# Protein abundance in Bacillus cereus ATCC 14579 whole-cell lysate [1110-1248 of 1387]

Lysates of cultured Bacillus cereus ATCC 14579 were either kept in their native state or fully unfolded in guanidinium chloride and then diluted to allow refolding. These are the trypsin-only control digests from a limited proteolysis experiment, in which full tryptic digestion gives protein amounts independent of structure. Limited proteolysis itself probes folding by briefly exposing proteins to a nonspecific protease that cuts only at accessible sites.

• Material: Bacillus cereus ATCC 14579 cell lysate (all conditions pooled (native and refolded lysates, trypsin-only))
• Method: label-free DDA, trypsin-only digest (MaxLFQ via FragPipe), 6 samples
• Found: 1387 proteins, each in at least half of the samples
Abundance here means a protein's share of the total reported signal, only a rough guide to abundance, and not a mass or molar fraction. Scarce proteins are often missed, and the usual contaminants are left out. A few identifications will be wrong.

{"Gene name": "BC_2406", "Accession": "Q81DG1", "Protein": "Metal-dependent hydrolase", "Share (ppm)": 24}
{"Gene name": "hemA", "Accession": "Q817Q8", "Protein": "Glutamyl-tRNA reductase", "Share (ppm)": 24}
{"Gene name": "BC_0081", "Accession": "Q81J73", "Protein": "2-amino-4-hydroxy-6-hydroxymethyldihydropteridine diphosphokinase", "Share (ppm)": 24}
{"Gene name": "BC_3406", "Accession": "Q81AZ1", "Protein": "Oxidoreductase", "Share (ppm)": 24}
{"Gene name": "mgsA", "Accession": "Q81FP3", "Protein": "Methylglyoxal synthase", "Share (ppm)": 24}
{"Gene name": "BC_0021", "Accession": "Q81JC3", "Protein": "Deoxyguanosine kinase", "Share (ppm)": 23}
{"Gene name": "BC_3093", "Accession": "Q81BQ8", "Protein": "Aspartate ammonia-lyase", "Share (ppm)": 23}
{"Gene name": "BC_0563", "Accession": "Q81I56", "Protein": "Biotin carboxyl carrier protein", "Share (ppm)": 23}
{"Gene name": "BC_3704", "Accession": "Q81A78", "Protein": "LexA repressor", "Share (ppm)": 23}
{"Gene name": "BC_0038", "Accession": "Q81JB3", "Protein": "Tpl protein", "Share (ppm)": 23}
{"Gene name": "BC_3300", "Accession": "Q81B84", "Protein": "Knr4/Smi1-like domain-containing protein", "Share (ppm)": 23}
{"Gene name": "BC_2259", "Accession": "Q81DU4", "Protein": "Sporulation-control protein", "Share (ppm)": 23}
{"Gene name": "BC_1661", "Accession": "Q81FD1", "Protein": "Flagellar motor switch protein fliN", "Share (ppm)": 23}
{"Gene name": "BC_4433", "Accession": "Q817U7", "Protein": "Two-component response regulator yvcP", "Share (ppm)": 23}
{"Gene name": "BC_4524", "Accession": "Q817L6", "Protein": "3-hydroxybutyryl-CoA dehydratase", "Share (ppm)": 23}
{"Gene name": "parE", "Accession": "Q81AH1", "Protein": "DNA topoisomerase 4 subunit B", "Share (ppm)": 23}
{"Gene name": "BC_2013", "Accession": "Q81EG6", "Protein": "Alpha/beta hydrolase", "Share (ppm)": 23}
{"Gene name": "BC_2735", "Accession": "Q81CL9", "Protein": "Neutral metalloproteinase", "Share (ppm)": 23}
{"Gene name": "BC_5059", "Accession": "Q815S3", "Protein": "Transcriptional regulator, MarR family", "Share (ppm)": 23}
{"Gene name": "BC_4240", "Accession": "Q818K9", "Protein": "Transcriptional regulator", "Share (ppm)": 23}
{"Gene name": "BC_5276", "Accession": "Q814Z1", "Protein": "Tyrosine-protein phosphatase", "Share (ppm)": 22}
{"Gene name": "BC_1764", "Accession": "Q81F38", "Protein": "Acetyltransferase", "Share (ppm)": 22}
{"Gene name": "BC_1440", "Accession": "Q81FX2", "Protein": "DUF3992 domain-containing protein", "Share (ppm)": 22}
{"Gene name": "BC_2660", "Accession": "Q81CT4", "Protein": "Alcohol dehydrogenase", "Share (ppm)": 22}
{"Gene name": "BC_0423", "Accession": "Q81IG5", "Protein": "Peptide synthetase", "Share (ppm)": 22}
{"Gene name": "BC_3051", "Accession": "Q81BU5", "Protein": "Ribosomal-protein-alanine acetyltransferase", "Share (ppm)": 22}
{"Gene name": "BC_3776", "Accession": "Q81A19", "Protein": "Stage V sporulation protein S", "Share (ppm)": 22}
{"Gene name": "BC_5450", "Accession": "Q812H4", "Protein": "Hypothetical Cytosolic Protein", "Share (ppm)": 22}
{"Gene name": "serC", "Accession": "Q81BC0", "Protein": "Phosphoserine aminotransferase", "Share (ppm)": 22}
{"Gene name": "BC_0450", "Accession": "Q81ID8", "Protein": "Protein tyrosine phosphatase", "Share (ppm)": 22}
{"Gene name": "BC_1198", "Accession": "Q81GK0", "Protein": "GTP pyrophosphokinase", "Share (ppm)": 22}
{"Gene name": "BC_4098", "Accession": "Q818Y8", "Protein": "Glutamate-rich protein grpB", "Share (ppm)": 21}
{"Gene name": "BC_2305", "Accession": "Q81DQ1", "Protein": "isochorismatase", "Share (ppm)": 21}
{"Gene name": "BC_2032", "Accession": "Q81EE8", "Protein": "Phosphohydrolase (MutT/nudix family protein)", "Share (ppm)": 21}
{"Gene name": "BC_5106", "Accession": "Q815N5", "Protein": "Ferric anguibactin-binding protein", "Share (ppm)": 21}
{"Gene name": "BC_4457", "Accession": "Q817S4", "Protein": "type I site-specific deoxyribonuclease", "Share (ppm)": 21}
{"Gene name": "BC_0383", "Accession": "Q81IK3", "Protein": "Ferrichrome-binding protein", "Share (ppm)": 21}
{"Gene name": "BC_5487", "Accession": "Q814F5", "Protein": "Jag protein", "Share (ppm)": 21}
{"Gene name": "BC_0556", "Accession": "Q81I63", "Protein": "microbial collagenase", "Share (ppm)": 21}
{"Gene name": "BC_5482", "Accession": "Q814G0", "Protein": "Sporulation initiation inhibitor protein soj", "Share (ppm)": 21}
{"Gene name": "coaE", "Accession": "Q817G7", "Protein": "Dephospho-CoA kinase", "Share (ppm)": 21}
{"Gene name": "BC_2024", "Accession": "Q81EF5", "Protein": "O6-methylguanine-DNA methyltransferase", "Share (ppm)": 21}
{"Gene name": "purK", "Accession": "Q81IQ8", "Protein": "N5-carboxyaminoimidazole ribonucleotide synthase", "Share (ppm)": 21}
{"Gene name": "BC_0644", "Accession": "Q81HY2", "Protein": "OsmC-like protein", "Share (ppm)": 21}
{"Gene name": "moaB", "Accession": "Q816R0", "Protein": "Molybdenum cofactor biosynthesis protein B", "Share (ppm)": 21}
{"Gene name": "BC_4692", "Accession": "Q816X0", "Protein": "Non-canonical purine NTP phosphatase/PRRC1 domain-containing protein", "Share (ppm)": 20}
{"Gene name": "rsmI", "Accession": "Q81JB0", "Protein": "Ribosomal RNA small subunit methyltransferase I", "Share (ppm)": 20}
{"Gene name": "BC_2084", "Accession": "Q813N3", "Protein": "Hypothetical Cytosolic Protein", "Share (ppm)": 20}
{"Gene name": "BC_2019", "Accession": "Q81EG0", "Protein": "Low-affinity zinc transport protein", "Share (ppm)": 20}
{"Gene name": "BC_2431", "Accession": "Q81DD6", "Protein": "PhnB protein", "Share (ppm)": 20}
{"Gene name": "BC_4741", "Accession": "Q816S6", "Protein": "DNA integration/recombination/invertion protein", "Share (ppm)": 20}
{"Gene name": "BC_1643", "Accession": "Q81FE7", "Protein": "Flagellar hook-basal body complex protein fliE", "Share (ppm)": 20}
{"Gene name": "BC_2029", "Accession": "Q81EF1", "Protein": "Phosphoglycerate mutase", "Share (ppm)": 20}
{"Gene name": "addA", "Accession": "Q81GP9", "Protein": "ATP-dependent helicase/nuclease subunit A", "Share (ppm)": 20}
{"Gene name": "BC_4549", "Accession": "Q817J5", "Protein": "Cell surface protein", "Share (ppm)": 20}
{"Gene name": "BC_4935", "Accession": "Q816D2", "Protein": "HESB protein", "Share (ppm)": 19}
{"Gene name": "cobB", "Accession": "Q81BT4", "Protein": "NAD-dependent protein deacetylase", "Share (ppm)": 19}
{"Gene name": "BC_5034", "Accession": "Q815U4", "Protein": "Methyl-accepting chemotaxis protein", "Share (ppm)": 19}
{"Gene name": "BC_3532", "Accession": "Q81AN0", "Protein": "Glyoxalase family protein", "Share (ppm)": 19}
{"Gene name": "BC_5076", "Accession": "Q815Q8", "Protein": "Short chain dehydrogenase", "Share (ppm)": 19}
{"Gene name": "BC_2225", "Accession": "Q81DX1", "Protein": "6-phosphogluconate dehydrogenase", "Share (ppm)": 19}
{"Gene name": "BC_4723", "Accession": "Q816U3", "Protein": "Molybdopterin biosynthesis MoeB protein", "Share (ppm)": 19}
{"Gene name": "prmC", "Accession": "Q814U1", "Protein": "Release factor glutamine methyltransferase", "Share (ppm)": 19}
{"Gene name": "BC_4674", "Accession": "Q816Y5", "Protein": "Chorismate mutase", "Share (ppm)": 19}
{"Gene name": "BC_3272", "Accession": "Q813D2", "Protein": "Hypothetical Cytosolic Protein", "Share (ppm)": 19}
{"Gene name": "aroB", "Accession": "Q81FQ2", "Protein": "3-dehydroquinate synthase", "Share (ppm)": 19}
{"Gene name": "rqcH", "Accession": "Q812X1", "Protein": "Rqc2 homolog RqcH", "Share (ppm)": 19}
{"Gene name": "BC_3264", "Accession": "Q81BA8", "Protein": "DNA alkylation repair protein", "Share (ppm)": 19}
{"Gene name": "kynU", "Accession": "Q81CK0", "Protein": "Kynureninase", "Share (ppm)": 18}
{"Gene name": "BC_p0007", "Accession": "Q814E5", "Protein": "Hypothetical membrane spanning protein", "Share (ppm)": 18}
{"Gene name": "BC_4541", "Accession": "Q817K1", "Protein": "Methyltransferase", "Share (ppm)": 18}
{"Gene name": "BC_2006", "Accession": "Q81EH1", "Protein": "Methyl-accepting chemotaxis protein", "Share (ppm)": 18}
{"Gene name": "xseA", "Accession": "Q818R6", "Protein": "Exodeoxyribonuclease 7 large subunit", "Share (ppm)": 18}
{"Gene name": "BC_3148", "Accession": "Q81BK7", "Protein": "Streptothricin acetyltransferase", "Share (ppm)": 18}
{"Gene name": "BC_0631", "Accession": "Q81HZ5", "Protein": "PTS system, trehalose-specific IIBC component", "Share (ppm)": 18}
{"Gene name": "BC_3367", "Accession": "Q81B25", "Protein": "DUF1272 domain-containing protein", "Share (ppm)": 18}
{"Gene name": "BC_1717", "Accession": "Q81F81", "Protein": "Peptidase E", "Share (ppm)": 18}
{"Gene name": "BC_3380", "Accession": "Q81B16", "Protein": "Quinone oxidoreductase", "Share (ppm)": 18}
{"Gene name": "BC_3978", "Accession": "Q819J8", "Protein": "Potassium uptake protein KtrA", "Share (ppm)": 18}
{"Gene name": "BC_2485", "Accession": "Q81D91", "Protein": "Biotin carboxyl carrier protein", "Share (ppm)": 18}
{"Gene name": "BC_5143", "Accession": "Q815K3", "Protein": "RNA polymerase sigma-54 factor rpoN", "Share (ppm)": 18}
{"Gene name": "BC_1246", "Accession": "Q81GF7", "Protein": "NADH dehydrogenase", "Share (ppm)": 17}
{"Gene name": "BC_4906", "Accession": "Q816F3", "Protein": "Aspartate aminotransferase", "Share (ppm)": 17}
{"Gene name": "BC_2238", "Accession": "Q81DW1", "Protein": "N-acetyltransferase domain-containing protein", "Share (ppm)": 17}
{"Gene name": "BC_0750", "Accession": "Q81HQ4", "Protein": "Molybdopterin biosynthesis MoeB protein", "Share (ppm)": 17}
{"Gene name": "BC_4081", "Accession": "Q819A5", "Protein": "Transcriptional regulator, MarR family", "Share (ppm)": 17}
{"Gene name": "rny", "Accession": "Q81A17", "Protein": "Ribonuclease Y", "Share (ppm)": 17}
{"Gene name": "BC_4034", "Accession": "Q819F0", "Protein": "Nitrilase", "Share (ppm)": 17}
{"Gene name": "BC_5210", "Accession": "Q815F0", "Protein": "PTS system, lichenan oligosaccharide-specific IIA component", "Share (ppm)": 17}
{"Gene name": "BC_1810", "Accession": "Q81EZ7", "Protein": "Non-hemolytic enterotoxin lytic component L1", "Share (ppm)": 17}
{"Gene name": "BC_4603", "Accession": "Q817F0", "Protein": "Transcriptional regulator, GntR family", "Share (ppm)": 17}
{"Gene name": "BC_3926", "Accession": "Q819P3", "Protein": "endopeptidase La", "Share (ppm)": 17}
{"Gene name": "BC_2241", "Accession": "Q81DV8", "Protein": "Succinate-semialdehyde dehydrogenase (NADP+)", "Share (ppm)": 17}
{"Gene name": "BC_0657", "Accession": "Q81HX3", "Protein": "Transcriptional regulator, MarR family", "Share (ppm)": 16}
{"Gene name": "BC_0364", "Accession": "Q814A6", "Protein": "Uncharacterized RNA methyltransferase BC_0364", "Share (ppm)": 16}
{"Gene name": "BC_3154", "Accession": "Q81BK1", "Protein": "Lactoylglutathione lyase", "Share (ppm)": 16}
{"Gene name": "BC_3313", "Accession": "Q81B75", "Protein": "Transcriptional regulator, MarR family", "Share (ppm)": 16}
{"Gene name": "BC_4133", "Accession": "Q818V8", "Protein": "Zinc metallohydrolase", "Share (ppm)": 16}
{"Gene name": "BC_3562", "Accession": "Q81AK2", "Protein": "FERM domain-containing protein", "Share (ppm)": 16}
{"Gene name": "BC_1806", "Accession": "Q81F01", "Protein": "2-dehydropantoate 2-reductase", "Share (ppm)": 16}
{"Gene name": "BC_3790", "Accession": "Q81A06", "Protein": "Nucleoside transport ATP-binding protein", "Share (ppm)": 16}
{"Gene name": "BC_3391", "Accession": "Q81B05", "Protein": "Glycosyl hydrolase", "Share (ppm)": 16}
{"Gene name": "BC_3762", "Accession": "Q81A31", "Protein": "Microbial collagenase", "Share (ppm)": 16}
{"Gene name": "BC_4445", "Accession": "Q817T5", "Protein": "Cell shape-determining protein MreC", "Share (ppm)": 16}
{"Gene name": "BC_2294", "Accession": "Q813M0", "Protein": "Hypothetical Cytosolic Protein", "Share (ppm)": 16}
{"Gene name": "BC_4512", "Accession": "Q817M6", "Protein": "Chemotaxis motB protein", "Share (ppm)": 16}
{"Gene name": "BC_0802", "Accession": "Q81HK4", "Protein": "Alcohol dehydrogenase", "Share (ppm)": 16}
{"Gene name": "BC_5047", "Accession": "Q815T2", "Protein": "IG hypothetical 16995", "Share (ppm)": 16}
{"Gene name": "BC_3058", "Accession": "Q81BT8", "Protein": "Phosphohydrolase (MutT/nudix family protein)", "Share (ppm)": 16}
{"Gene name": "BC_5153", "Accession": "Q815J5", "Protein": "Catabolite repression protein crh", "Share (ppm)": 15}
{"Gene name": "BC_5426", "Accession": "Q814K4", "Protein": "Acyl-CoA hydrolase", "Share (ppm)": 15}
{"Gene name": "BC_5365", "Accession": "Q814Q7", "Protein": "DUF1934 domain-containing protein", "Share (ppm)": 15}
{"Gene name": "pyrK", "Accession": "Q819S4", "Protein": "Dihydroorotate dehydrogenase B (NAD(+)), electron transfer subunit", "Share (ppm)": 15}
{"Gene name": "BC_2815", "Accession": "Q81CF4", "Protein": "DNA helicase", "Share (ppm)": 15}
{"Gene name": "BC_2314", "Accession": "Q81DP2", "Protein": "Serine hydroxymethyltransferase", "Share (ppm)": 15}
{"Gene name": "addB", "Accession": "Q81GQ0", "Protein": "ATP-dependent helicase/deoxyribonuclease subunit B", "Share (ppm)": 15}
{"Gene name": "ldh3", "Accession": "Q815X8", "Protein": "L-lactate dehydrogenase 3", "Share (ppm)": 15}
{"Gene name": "BC_0040", "Accession": "Q81JB1", "Protein": "Methyltransferase", "Share (ppm)": 15}
{"Gene name": "BC_1719", "Accession": "Q81F79", "Protein": "Transcriptional regulator, MecI family", "Share (ppm)": 15}
{"Gene name": "rnhB", "Accession": "Q819W9", "Protein": "Ribonuclease HII", "Share (ppm)": 15}
{"Gene name": "BC_1853", "Accession": "Q81EW0", "Protein": "Group-specific protein", "Share (ppm)": 15}
{"Gene name": "BC_1819", "Accession": "Q81EY9", "Protein": "Deoxyribonucleoside regulator", "Share (ppm)": 15}
{"Gene name": "BC_0619", "Accession": "Q81I07", "Protein": "Iron(III) dicitrate transport ATP-binding protein fecE", "Share (ppm)": 14}
{"Gene name": "BC_0975", "Accession": "Q81H50", "Protein": "Transcriptional regulator, MarR family", "Share (ppm)": 14}
{"Gene name": "recX", "Accession": "Q81I97", "Protein": "Regulatory protein RecX", "Share (ppm)": 14}
{"Gene name": "BC_3861", "Accession": "Q819U4", "Protein": "Protein phosphatase 2C", "Share (ppm)": 14}
{"Gene name": "coaBC", "Accession": "Q819T8", "Protein": "Coenzyme A biosynthesis bifunctional protein CoaBC", "Share (ppm)": 14}
{"Gene name": "BC_1862", "Accession": "Q81EV2", "Protein": "Phage protein", "Share (ppm)": 14}
{"Gene name": "BC_1368", "Accession": "Q813U3", "Protein": "Nitropropane dioxygenase / Trans-enoyl-CoA reductase family", "Share (ppm)": 14}
{"Gene name": "BC_2737", "Accession": "Q81CL8", "Protein": "DinB-like domain-containing protein", "Share (ppm)": 14}
{"Gene name": "dnaG", "Accession": "Q818G7", "Protein": "DNA primase", "Share (ppm)": 14}
{"Gene name": "BC_4261", "Accession": "Q812T5", "Protein": "Hypothetical Cytosolic Protein", "Share (ppm)": 14}
{"Gene name": "BC_3028", "Accession": "Q81BW4", "Protein": "Phosphohydrolase (MutT/nudix family protein)", "Share (ppm)": 14}
{"Gene name": "BC_2292", "Accession": "Q81DR3", "Protein": "3-hydroxyisobutyryl-coenzyme A hydrolase", "Share (ppm)": 14}
{"Gene name": "BC_1112", "Accession": "Q81GS4", "Protein": "Metal-dependent phosphohydrolase", "Share (ppm)": 14}
{"Gene name": "BC_0100", "Accession": "Q81J68", "Protein": "ClpC ATPase", "Share (ppm)": 14}
{"Gene name": "BC_1639", "Accession": "Q81FF1", "Protein": "Flagellar protein fliS", "Share (ppm)": 14}
{"Gene name": "BC_2724", "Accession": "Q81CM9", "Protein": "LAAC", "Share (ppm)": 14}
{"Gene name": "BC_2235", "Accession": "Q81DW3", "Protein": "LemA domain protein", "Share (ppm)": 14}